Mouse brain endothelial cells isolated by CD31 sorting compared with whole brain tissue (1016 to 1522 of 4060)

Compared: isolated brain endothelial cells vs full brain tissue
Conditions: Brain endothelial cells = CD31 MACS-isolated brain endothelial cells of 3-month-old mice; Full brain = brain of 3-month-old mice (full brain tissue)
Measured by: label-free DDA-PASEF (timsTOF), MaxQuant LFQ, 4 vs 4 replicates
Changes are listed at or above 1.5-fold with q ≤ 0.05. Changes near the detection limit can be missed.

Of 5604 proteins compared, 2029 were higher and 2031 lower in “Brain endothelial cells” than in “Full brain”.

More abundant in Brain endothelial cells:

| gene | factor | replicates agreeing |
| --- | --- | --- |
| Pald1 | 12-fold | 4/4 |
| Samhd1 | 12-fold | 4/4 |
| Arhgap17 | 12-fold | 4/4 |
| Slc12a7 | 12-fold | 4/4 |
| Necap2 | 12-fold | 4/4 |
| Dkc1 | 12-fold | 4/4 |
| Pltp | 12-fold | 4/4 |
| Tap1 | 12-fold | 4/4 |
| Ssr1 | 12-fold | 4/4 |
| Tpm4 | 11-fold | 4/4 |
| Ptpn12 | 11-fold | 4/4 |
| Myo1e | 11-fold | 4/4 |
| Snrpe | 11-fold | 4/4 |
| Taf10 | 11-fold | 4/4 |
| Dock9 | 11-fold | 4/4 |
| Isyna1 | 11-fold | 4/4 |
| Rab11fip1 | 11-fold | 4/4 |
| Stom | 11-fold | 4/4 |
| Lmo7 | 11-fold | 4/4 |
| Fut8 | 11-fold | 4/4 |
| Palld | 11-fold | 4/4 |
| Trim56 | 11-fold | 4/4 |
| Lmnb2 | 11-fold | 4/4 |
| Hdac1 | 11-fold | 4/4 |
| Lims1 | 11-fold | 4/4 |
| Swap70 | 11-fold | 4/4 |
| Nop56 | 11-fold | 4/4 |
| Tspan5 | 11-fold | 4/4 |
| Pkn2 | 11-fold | 4/4 |
| Niban1 | 11-fold | 4/4 |
| Gstt2 | 11-fold | 4/4 |
| Enpp4 | 11-fold | 4/4 |
| Cp | 11-fold | 4/4 |
| Ptbp1 | 10-fold | 4/4 |
| Yap1 | 10-fold | 4/4 |
| Scarf1 | 10-fold | 4/4 |
| Niban2 | 10-fold | 4/4 |
| Pla2g4a | 10-fold | 4/4 |
| Fut11 | 10-fold | 4/4 |
| Vcl | 10-fold | 4/4 |
| Gpld1 | 9.8-fold | 4/4 |
| Smarca5 | 9.8-fold | 4/4 |
| Arhgap27 | 9.7-fold | 4/4 |
| Cbx1 | 9.7-fold | 4/4 |
| Gng5 | 9.7-fold | 4/4 |
| Srsf9 | 9.6-fold | 4/4 |
| Pgm2 | 9.6-fold | 4/4 |
| Arpc1b | 9.5-fold | 4/4 |
| Smchd1 | 9.5-fold | 4/4 |
| Abca9 | 9.5-fold | 4/4 |
| Fermt3 | 9.4-fold | 4/4 |
| Tor1b | 9.3-fold | 4/4 |
| Frg1 | 9.2-fold | 4/4 |
| Sec61g | 9.2-fold | 4/4 |
| Tax1bp3 | 9.1-fold | 4/4 |
| Clic1 | 9.1-fold | 4/4 |
| Gimap1 | 9-fold | 4/4 |
| Tfrc | 9-fold | 4/4 |
| Pm20d1 | 9-fold | 4/4 |
| Bmp2k | 8.9-fold | 4/4 |
| Tmem201 | 8.9-fold | 4/4 |
| Srbd1 | 8.8-fold | 4/4 |
| Rras | 8.8-fold | 4/4 |
| Sorbs2 | 8.8-fold | 4/4 |
| Ddx47 | 8.6-fold | 4/4 |
| Anxa2 | 8.6-fold | 4/4 |
| Crocc | 8.6-fold | 4/4 |
| Cd180 | 8.6-fold | 4/4 |
| Lmf2 | 8.6-fold | 4/4 |
| Grn | 8.5-fold | 4/4 |
| Safb2 | 8.4-fold | 4/4 |
| Mfn1 | 8.4-fold | 4/4 |
| Ctnna1 | 8.3-fold | 4/4 |
| Sqor | 8.3-fold | 4/4 |
| Pbrm1 | 8.3-fold | 4/4 |
| Pik3c2a | 8.2-fold | 4/4 |
| Dhx8 | 8.2-fold | 4/4 |
| Sf3b6 | 8.1-fold | 4/4 |
| Stag2 | 8.1-fold | 4/4 |
| Ssrp1 | 8.1-fold | 4/4 |
| Plekha7 | 8.1-fold | 4/4 |
| Txndc15 | 8-fold | 4/4 |
| Ca5b | 8-fold | 4/4 |
| Crocc2 | 7.9-fold | 4/4 |
| Npepl1 | 7.9-fold | 4/4 |
| Sts | 7.9-fold | 4/4 |
| Actl6a | 7.9-fold | 4/4 |
| Kif13b | 7.8-fold | 4/4 |
| Ldb3 | 7.8-fold | 4/4 |
| Ablim1 | 7.7-fold | 4/4 |
| Spcs3 | 7.7-fold | 4/4 |
| Sorbs1 | 7.7-fold | 4/4 |
| Rnaset2b/Rnaset2a | 7.6-fold | 4/4 |
| Ybx3 | 7.6-fold | 4/4 |
| Zhx3 | 7.6-fold | 4/4 |
| Ppig | 7.6-fold | 4/4 |
| Sptlc2 | 7.5-fold | 4/4 |
| Ddx39a | 7.5-fold | 4/4 |
| Thoc5 | 7.5-fold | 4/4 |
| Ugt1a6/Ugt1a9/Ugt1a2/… | 7.5-fold | 4/4 |
| Phf2 | 7.4-fold | 4/4 |
| Smpd4 | 7.4-fold | 4/4 |
| Itpkb | 7.4-fold | 4/4 |
| Epn3 | 7.4-fold | 4/4 |
| Myo7a | 7.3-fold | 4/4 |
| Raly | 7.3-fold | 4/4 |
| Irgm1 | 7.3-fold | 4/4 |
| F11r | 7.2-fold | 4/4 |
| Acad8 | 7.2-fold | 4/4 |
| Lyn | 7.2-fold | 4/4 |
| Myh9 | 7.2-fold | 4/4 |
| Sntb2 | 7.2-fold | 4/4 |
| Top1 | 7.2-fold | 4/4 |
| Lpp | 7.1-fold | 4/4 |
| Unc119b | 7.1-fold | 4/4 |
| Tagln | 7-fold | 4/4 |
| Snrpg | 7-fold | 4/4 |
| Ccdc134 | 7-fold | 4/4 |
| Lman1 | 7-fold | 4/4 |
| Hip1 | 7-fold | 4/4 |
| Cast | 7-fold | 4/4 |
| Zbtb20 | 6.9-fold | 4/4 |
| Cyp2d22 | 6.9-fold | 4/4 |
| Prkch | 6.9-fold | 4/4 |
| Extl3 | 6.9-fold | 4/4 |
| Pdcd4 | 6.8-fold | 4/4 |
| Gabpa | 6.8-fold | 4/4 |
| Slc7a5 | 6.8-fold | 4/4 |
| Gstm2 | 6.8-fold | 4/4 |
| Pakap | 6.8-fold | 4/4 |
| Mbd2 | 6.7-fold | 4/4 |
| Pir | 6.7-fold | 4/4 |
| Stat6 | 6.7-fold | 4/4 |
| Sntb1 | 6.7-fold | 4/4 |
| Serhl | 6.7-fold | 4/4 |
| Trim47 | 6.7-fold | 4/4 |
| Gusb | 6.7-fold | 4/4 |
| Alkbh5 | 6.7-fold | 4/4 |
| Nop58 | 6.7-fold | 4/4 |
| Ptprc | 6.6-fold | 4/4 |
| Trip10 | 6.6-fold | 4/4 |
| Rsu1 | 6.6-fold | 4/4 |
| Smc3 | 6.5-fold | 4/4 |
| Septin10 | 6.5-fold | 4/4 |
| Ctsz | 6.5-fold | 4/4 |
| Icam2 | 6.5-fold | 4/4 |
| Srsf2 | 6.4-fold | 4/4 |
| Paxbp1 | 6.4-fold | 4/4 |
| Cd59a | 6.4-fold | 4/4 |
| Arhgdib | 6.4-fold | 4/4 |
| Plscr4 | 6.4-fold | 4/4 |
| Cab39l | 6.4-fold | 4/4 |
| Tmed4 | 6.3-fold | 4/4 |
| Ptprg | 6.3-fold | 4/4 |
| Pon2 | 6.3-fold | 4/4 |
| Ghdc | 6.3-fold | 4/4 |
| Ddx21 | 6.2-fold | 4/4 |
| Numa1 | 6.2-fold | 4/4 |
| Igfbp7 | 6.2-fold | 4/4 |
| Sec24d | 6.2-fold | 4/4 |
| Nat10 | 6.2-fold | 4/4 |
| Tor1aip1 | 6.2-fold | 4/4 |
| Srsf7 | 6.2-fold | 4/4 |
| Ehbp1l1 | 6.1-fold | 4/4 |
| Serpinb9 | 6.1-fold | 4/4 |
| Gulp1 | 6.1-fold | 4/4 |
| Ankrd13a | 6.1-fold | 4/4 |
| Stk38 | 6.1-fold | 4/4 |
| Ehhadh | 6.1-fold | 4/4 |
| Pcp4l1 | 6.1-fold | 4/4 |
| Smu1 | 6.1-fold | 4/4 |
| Snrpa1 | 6.1-fold | 4/4 |
| Tmed5 | 6-fold | 4/4 |
| Zc3h18 | 6-fold | 4/4 |
| Bud31 | 6-fold | 4/4 |
| Tbc1d4 | 6-fold | 4/4 |
| Sf3a2 | 6-fold | 4/4 |
| Parva | 6-fold | 4/4 |
| Itga3 | 5.9-fold | 4/4 |
| Mif4gd | 5.9-fold | 4/4 |
| Fhl3 | 5.9-fold | 4/4 |
| Specc1l | 5.9-fold | 4/4 |
| Cpq | 5.9-fold | 4/4 |
| Rprd1b | 5.9-fold | 4/4 |
| Aqr | 5.9-fold | 4/4 |
| Wasf2 | 5.8-fold | 4/4 |
| Mfge8 | 5.8-fold | 4/4 |
| Aup1 | 5.8-fold | 4/4 |
| Phf5a | 5.8-fold | 4/4 |
| Vamp3 | 5.8-fold | 4/4 |
| Stxbp2 | 5.8-fold | 4/4 |

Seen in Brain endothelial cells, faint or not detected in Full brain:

| gene name | replicates detected |
| --- | --- |
| Amotl1 | 4/4 |
| Pomgnt1 | 4/4 |
| Ripk1 | 4/4 |
| Ero1b | 4/4 |
| Ift81 | 4/4 |
| Ltbp4 | 4/4 |
| Tpst2 | 4/4 |
| Prkd3 | 4/4 |
| Znf740 | 4/4 |
| Znf592 | 4/4 |
| Q80X32 | 4/4 |
| Cdk19/Cdk8 | 4/4 |
| C4b | 4/4 |
| Npm3 | 4/4 |
| Phc2 | 4/4 |
| Epb41l5 | 4/4 |
| Bop1 | 4/4 |
| Hat1 | 4/4 |
| Adgrl4 | 4/4 |
| Scyl3 | 4/4 |
| Nid2 | 4/4 |
| Ces1d | 4/4 |
| Nacc2 | 4/4 |
| Pyhin1/Ifi214 | 4/4 |
| Dnajc1 | 4/4 |
| Nsd3 | 4/4 |
| Syne3 | 4/4 |
| Tor2a | 4/4 |
| Golph3l | 4/4 |
| Ipo8 | 4/4 |
| Stn1 | 4/4 |
| Brd2 | 4/4 |
| Pdcd11 | 4/4 |
| Nod1 | 4/4 |
| Apaf1 | 4/4 |
| Ehmt2 | 4/4 |
| Arhgef5 | 4/4 |
| Gxylt1 | 4/4 |
| Actr5 | 4/4 |
| Tbl3 | 4/4 |
| Tmem67 | 4/4 |

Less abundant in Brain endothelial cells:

| symbol | factor | replicates agreeing |
| --- | --- | --- |
| Cdk14 | 19-fold | 3/3 |
| Vsnl1 | 19-fold | 4/4 |
| Tagln3 | 19-fold | 4/4 |
| Srr | 19-fold | 4/4 |
| Ppp6r2 | 19-fold | 4/4 |
| Kcnab2 | 19-fold | 4/4 |
| Katnal1 | 19-fold | 4/4 |
| Fabp7 | 19-fold | 3/3 |
| Atat1 | 19-fold | 2/2 |
| Haghl | 19-fold | 4/4 |
| Shank2 | 19-fold | 3/3 |
| Rgs6 | 19-fold | 3/3 |
| Apbb1 | 19-fold | 2/2 |
| Pcdh1 | 19-fold | 3/3 |
| Pak3 | 19-fold | 2/2 |
| Tuba4a | 19-fold | 4/4 |
| Bltp3b | 19-fold | 2/2 |
| Ajm1 | 18-fold | 3/3 |
| Aplp1 | 18-fold | 4/4 |
| Mtmr7 | 18-fold | 2/2 |
| Tenm4 | 18-fold | 2/2 |
| Rgs14 | 18-fold | 2/2 |
| Enpp6 | 18-fold | 4/4 |
| Reps1 | 18-fold | 4/4 |
| Ddhd2 | 18-fold | 4/4 |
| Tsc2 | 18-fold | 4/4 |
| Gpt | 18-fold | 2/2 |
| Hebp1 | 18-fold | 3/3 |
| Prepl | 17-fold | 4/4 |
| Gabrg2 | 17-fold | 3/3 |
| Necap1 | 17-fold | 4/4 |
| Wdr47 | 17-fold | 4/4 |
| Mog | 17-fold | 4/4 |
| Slc2a3 | 17-fold | 4/4 |
| Gria4 | 17-fold | 4/4 |
| Tppp | 17-fold | 4/4 |
| Aldh1b1 | 17-fold | 4/4 |
| Pam | 17-fold | 4/4 |
| Syp | 16-fold | 4/4 |
| Clec2l | 16-fold | 3/3 |
| Slc1a6 | 16-fold | 2/2 |
| Micu3 | 16-fold | 4/4 |
| Ppp3r1 | 16-fold | 4/4 |
| Hycc2 | 16-fold | 4/4 |
| Septin5 | 16-fold | 4/4 |
| Gnao1 | 16-fold | 4/4 |
| Kcna1 | 16-fold | 2/2 |
| Sms | 16-fold | 4/4 |
| Lpcat4 | 16-fold | 3/3 |
| Impact | 16-fold | 4/4 |
| Camsap3 | 16-fold | 2/2 |
| Rasgrf2 | 15-fold | 4/4 |
| Tubb2a | 15-fold | 3/3 |
| Syt7 | 15-fold | 4/4 |
| Evi5l | 15-fold | 4/4 |
| Dnajc5 | 15-fold | 4/4 |
| Trim46 | 15-fold | 2/2 |
| Tmod2 | 15-fold | 4/4 |
| Ppp3ca | 15-fold | 4/4 |
| Gmpr | 15-fold | 4/4 |
| Cnp | 15-fold | 4/4 |
| Epb41l3 | 15-fold | 4/4 |
| Gabbr1 | 15-fold | 4/4 |
| Syt2 | 15-fold | 4/4 |
| Ptpn5 | 15-fold | 2/2 |
| Rgs7bp | 14-fold | 2/2 |
| Brsk2 | 14-fold | 3/3 |
| Tars3 | 14-fold | 4/4 |
| Tcp11l1 | 14-fold | 4/4 |
| Fscn1 | 14-fold | 4/4 |
| Rabggta | 14-fold | 4/4 |
| Hcn2 | 14-fold | 4/4 |
| Wdr7 | 14-fold | 4/4 |
| Spag1 | 14-fold | 3/3 |
| Rap1gap2 | 14-fold | 3/3 |
| Asap1 | 14-fold | 4/4 |
| Gdap1l1 | 14-fold | 4/4 |
| Elmod1 | 14-fold | 2/2 |
| Zc2hc1a | 13-fold | 4/4 |
| Grm4 | 13-fold | 2/2 |
| Sirt2 | 13-fold | 4/4 |
| Snx30 | 13-fold | 2/2 |
| Rufy3 | 13-fold | 4/4 |
| Cldn11 | 13-fold | 2/2 |
| Cygb | 13-fold | 4/4 |
| Ngef | 13-fold | 4/4 |
| Synj1 | 13-fold | 4/4 |
| Dpp6 | 13-fold | 4/4 |
| Camk2b | 13-fold | 4/4 |
| Scrn1 | 13-fold | 4/4 |
| Katnb1 | 13-fold | 4/4 |
| Capn5 | 13-fold | 4/4 |
| Nf1 | 13-fold | 4/4 |
| Map1lc3b | 12-fold | 4/4 |
| Atpaf1 | 12-fold | 4/4 |
| Grin1 | 12-fold | 2/2 |
| Folh1 | 12-fold | 4/4 |
| Fam131b | 12-fold | 2/2 |
| Hectd4 | 12-fold | 4/4 |
| Slc12a5 | 12-fold | 4/4 |
| Arhgap21 | 12-fold | 4/4 |
| Armc6 | 12-fold | 4/4 |
| Bin1 | 12-fold | 4/4 |
| Mras | 12-fold | 4/4 |
| Atp2b2 | 12-fold | 4/4 |
| Agap3 | 11-fold | 4/4 |
| Atl1 | 11-fold | 4/4 |
| Fbxo2 | 11-fold | 4/4 |
| Eif1b | 11-fold | 2/2 |
| Arpc5l | 11-fold | 4/4 |
| Uchl1 | 11-fold | 4/4 |
| Lhpp | 11-fold | 4/4 |
| Ppp1r9a | 11-fold | 4/4 |
| Acbd6 | 11-fold | 4/4 |
| Aldoc | 11-fold | 4/4 |
| Dclk1 | 11-fold | 4/4 |
| Slc25a22 | 11-fold | 4/4 |
| Ppip5k1 | 11-fold | 2/2 |
| Calm3/Calm2/Calm1 | 11-fold | 4/4 |
| Snap25 | 11-fold | 4/4 |
| Gpd1 | 11-fold | 4/4 |
| Adgrb1 | 11-fold | 2/2 |
| Prrt2 | 11-fold | 2/2 |
| Tspan7 | 11-fold | 3/3 |
| Amer2 | 11-fold | 4/4 |
| Apc | 11-fold | 3/3 |
| Map1b | 11-fold | 4/4 |
| Avl9 | 11-fold | 4/4 |
| Plp1 | 11-fold | 4/4 |
| Stmn1 | 11-fold | 4/4 |
| Slc2a13 | 10-fold | 2/2 |
| Thy1 | 10-fold | 4/4 |
| Ttc3 | 10-fold | 2/2 |
| Adap1 | 10-fold | 3/3 |
| Map3k5 | 10-fold | 2/2 |
| Oxr1 | 10-fold | 4/4 |
| Reep1 | 10-fold | 3/3 |
| Pals2 | 10-fold | 4/4 |
| Rapgef2 | 10-fold | 4/4 |
| Ggt7 | 9.9-fold | 4/4 |
| Got1 | 9.8-fold | 4/4 |
| Chm | 9.7-fold | 3/3 |
| Cpne5 | 9.7-fold | 3/3 |
| Plch2 | 9.7-fold | 2/2 |
| Nwd2 | 9.6-fold | 3/3 |
| Nudt3 | 9.6-fold | 4/4 |
| Ccdc136 | 9.5-fold | 4/4 |
| Sh3glb2 | 9.5-fold | 4/4 |
| Fbxl15 | 9.5-fold | 3/3 |
| Dpysl3 | 9.5-fold | 4/4 |
| Grik2 | 9.5-fold | 2/2 |
| Gpr37l1 | 9.4-fold | 2/2 |
| Tprg1l | 9.4-fold | 4/4 |
| Pfn2 | 9.3-fold | 4/4 |
| Slc25a27 | 9.3-fold | 3/3 |
| Tango2 | 9.2-fold | 3/3 |
| Irgq | 9.2-fold | 2/2 |
| Ggct | 9.2-fold | 3/3 |
| Cap2 | 9.2-fold | 4/4 |
| Arpc1a | 9.2-fold | 4/4 |
| Ctnna2 | 9.1-fold | 4/4 |
| Cyld | 9.1-fold | 4/4 |
| Grm2 | 9.1-fold | 3/3 |
| Pnma8b | 9.1-fold | 3/3 |
| Gabarapl2 | 9.1-fold | 4/4 |
| Dgki | 9-fold | 2/2 |
| Map2k1 | 9-fold | 4/4 |
| Nsf | 9-fold | 4/4 |
| Rtn1 | 9-fold | 4/4 |
| Pfkm | 9-fold | 4/4 |
| Fam241b | 9-fold | 2/2 |
| Mbp | 8.9-fold | 4/4 |
| Rab11fip2 | 8.9-fold | 3/3 |
| Cacna2d2 | 8.9-fold | 4/4 |
| Klc2 | 8.9-fold | 4/4 |
| Kcnip4 | 8.7-fold | 4/4 |
| Ckmt1 | 8.7-fold | 4/4 |
| Map7d2 | 8.7-fold | 3/3 |
| Aifm3 | 8.6-fold | 3/3 |
| Inpp4a | 8.6-fold | 4/4 |
| Ttyh1 | 8.6-fold | 4/4 |
| Gpm6a | 8.6-fold | 4/4 |
| Frrs1l | 8.5-fold | 2/2 |
| Fsd1l | 8.5-fold | 3/3 |
| Pgm2l1 | 8.4-fold | 4/4 |
| Arfgap1 | 8.3-fold | 4/4 |
| Napg | 8.3-fold | 4/4 |
| Atp6v1b2 | 8.3-fold | 4/4 |
| Clip2 | 8.2-fold | 4/4 |
| Trio | 8.2-fold | 4/4 |

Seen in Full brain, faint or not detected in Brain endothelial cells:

| gene | replicates detected |
| --- | --- |
| Fbxo44 | 4/4 |
| Ephb6 | 4/4 |
| C1qtnf4 | 4/4 |
| Zfr2 | 4/4 |
| Ntng2 | 4/4 |
| Epg5 | 4/4 |
| Ppp4r4 | 4/4 |
| Asic1 | 4/4 |
| Iqsec2 | 4/4 |
| Gfra1 | 4/4 |
| Q9CYS6 | 4/4 |
| Dennd4b | 4/4 |
| Fdx2 | 4/4 |
| Ajap1 | 4/4 |
| Ppfia4 | 4/4 |
| Hecw2 | 4/4 |
| Crtac1 | 4/4 |
| Sema4d | 4/4 |
| Spock1 | 4/4 |
| Rgs17 | 4/4 |
| Tspyl4 | 4/4 |
| Gskip | 4/4 |
| Ankrd29 | 4/4 |
| Wdr45 | 4/4 |
| Fam171b | 4/4 |
| Asphd1 | 4/4 |
| Lysmd2 | 4/4 |
| Xkr7 | 4/4 |
| Srxn1 | 4/4 |
| Trim36 | 4/4 |
| Coro6 | 4/4 |
| Ppp2r2c | 4/4 |
| Begain | 4/4 |
| Grik3 | 4/4 |
| Nrp2 | 4/4 |
| Lrrc4c | 4/4 |
| Ctu2 | 4/4 |
| Grid1 | 4/4 |
| Mast3 | 4/4 |
| Hddc3 | 4/4 |
| Lrrc73 | 4/4 |
| Pdzd11 | 4/4 |
| Cacna1c | 4/4 |
| Kit | 4/4 |
| Lrrtm4/Lrrtm3 | 4/4 |
| Homer2 | 4/4 |
| Abca5 | 4/4 |
| Kctd8 | 4/4 |
| Phlpp1 | 4/4 |
| Kcnq2 | 4/4 |
| Nsmf | 4/4 |
| Tmem266 | 4/4 |
| Rit2 | 4/4 |
| Lysmd1 | 4/4 |
| Slc13a3 | 4/4 |
| Nudt18 | 4/4 |
| Samd14 | 4/4 |
| Osbpl3 | 4/4 |
| Chat | 4/4 |
| Scn8a | 4/4 |
| Syt17 | 4/4 |
| Spata2 | 4/4 |
| Myl6b | 4/4 |
| Omp | 4/4 |
| Fastkd2 | 4/4 |
| Hace1 | 4/4 |
| Adgra1 | 4/4 |
| Rwdd2a | 4/4 |
| Gpkow | 4/4 |
| Herc1 | 4/4 |
| Cdh10 | 4/4 |
| Pde8b | 4/4 |
| Cerk | 4/4 |
| Unc5a | 4/4 |
| Nyap2 | 4/4 |
| Tph2 | 4/4 |
| Tubg2 | 4/4 |
| Rasgrp1 | 4/4 |
| Csmd1 | 4/4 |
| Bltp1 | 4/4 |
| Lrrc8b | 4/4 |
| Plekha6 | 4/4 |
| Lrrc75a | 4/4 |
| Lrrc20 | 4/4 |
| Slc5a7 | 4/4 |